== ROBO4, Roundabout homolog 4 in Homo sapiens [Q8WZ75] ==

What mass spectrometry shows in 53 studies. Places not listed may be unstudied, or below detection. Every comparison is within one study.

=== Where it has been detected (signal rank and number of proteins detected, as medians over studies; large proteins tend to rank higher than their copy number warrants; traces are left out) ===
urine; no. 110 of 730 (15 studies, middle half 81 to 150)
blood plasma; no. 430 of 930 (5 studies, 43 to 750)
amniotic fluid; no. 610 of 1700 (2 studies, 600 to 620)
surgical drain fluid; no. 820 of 1700 (1 study)
endothelial colony forming cells; no. 2300 of 8300 (1 study)
blood outgrowth endothelial cells; no. 3200 of 8300 (1 study)
brain microvascular endothelial cells; no. 2900 of 6500 (2 studies, 2900 to 3000)
liver sinusoidal endothelial cells; no. 3100 of 6800 (1 study)
cardiac endothelial cells; no. 3500 of 8400 (1 study)
endothelial cells; no. 2500 of 4300 (1 study)
lung endothelial cells; no. 4000 of 8500 (1 study)
kidney endothelial cells; no. 4000 of 8500 (1 study)
liver endothelial cells; no. 4300 of 8400 (1 study)
aortic endothelial cells; no. 4800 of 8600 (1 study)
HUVEC; no. 4700 of 8500 (3 studies, 2900 to 5400)
brain endothelial cells; no. 4700 of 8500 (1 study)
breast; no. 5000 of 7300 (1 study)
colorectal tumor; no. 6900 of 10000 (1 study)

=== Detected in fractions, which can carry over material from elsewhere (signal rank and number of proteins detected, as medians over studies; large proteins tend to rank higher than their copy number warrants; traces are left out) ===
urine, extracellular vesicles; no. 220 of 1700 (5 studies, 120 to 390)
blood plasma, depleted of abundant proteins; no. 260 of 1600 (5 studies, 200 to 510)
MIA PaCa-2 cells, culture medium; no. 290 of 1100 (1 study)
HUVEC, culture medium; no. 860 of 3100 (1 study)

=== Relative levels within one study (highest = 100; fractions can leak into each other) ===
fractions of MDA-MB-231 cells: small extracellular vesicles 100, blebbisomes 55, motile vesicles 49

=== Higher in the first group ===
4 months after COVID-19 vs acute phase — serum from human adults depleted of abundant proteins — 1.6-fold (n=16)
chloroquine vs untreated — small extracellular vesicles from human triple-negative breast cancer cells — 1.3-fold (n=3)
oscillatory shear stress vs static — human umbilical vein endothelial cells (HUVEC) cultured under flow or static conditions — 2.3-fold (n=4)

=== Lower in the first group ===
COVID-19 patients vs healthy controls — high-abundance-protein-depleted serum from adult humans — 1.3-fold (n=7)
triple-negative breast tumor vs matched adjacent non-tumor tissue — surgically resected breast tissue from patients with triple-negative breast cancer — 3.8-fold (n=9)
palbociclib (7 days) vs DMSO — serum-free culture medium of human MDA-MB-231 breast cancer cells — 1.4-fold (n=3)
postoperative leakage vs no leakage, day 1 after surgery — postoperative abdominal drain fluid from patients after pancreatic surgery — 1.5-fold (n=14)
postoperative leakage vs no leakage, day 3 after surgery — postoperative abdominal drain fluid from patients after pancreatic surgery — 1.7-fold (n=14)
laminar vs oscillatory shear stress — human umbilical vein endothelial cells (HUVEC) cultured under flow or static conditions — 1.8-fold (n=4)
CKD stage 3 vs healthy controls — urine of adult people — 3.6-fold (n=6)
CKD stage 5 vs healthy controls — urine of adult people — 15-fold (n=6)
CKD stage 5 vs CKD stage 1 — urine of adult people — 9.4-fold (n=9)
recipients 4 weeks after transplantation vs donors before transplantation — urine of people in living kidney transplantation — 3.6-fold (n=23)

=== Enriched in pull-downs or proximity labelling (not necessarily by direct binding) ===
mEGFP-SEC22B pull-down vs mEGFP alone pull-down — GFP-Trap pull-downs from lentivirally transduced human HUVECs — quantified only in SEC22B-GFP (n=3)

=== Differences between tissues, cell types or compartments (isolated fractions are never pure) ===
extracellular vesicles vs neat plasma — Homo sapiens blood plasma — 2.3-fold lower (n=2, technical repeats)
immortalized HCMEC/D3 cells vs primary HBMVEC — Homo sapiens — 9.5-fold lower (n=3)
MoVes vs small EVs — extracellular vesicles from human MDA-MB-231 breast cancer cells — 1.7-fold lower (n=3)

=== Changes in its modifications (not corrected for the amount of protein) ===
S508 phosphorylation (Q8WZ75): VEGFA (5 min) vs untreated — human coronary artery endothelial cells in culture — 2.1-fold lower (n=4)